**Neurospora crassa NCU06191 – Glutathione synthetase [U9W4L8]**

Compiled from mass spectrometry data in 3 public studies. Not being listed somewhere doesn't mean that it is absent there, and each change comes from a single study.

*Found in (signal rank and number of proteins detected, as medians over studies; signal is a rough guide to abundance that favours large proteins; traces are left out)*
- mycelium — no. 1100 of 3600 (1 study)
- conidia — no. 1300 of 3600 (1 study)
- cultured cells — no. 1700 of 3200 (2 studies, 1500 to 2000)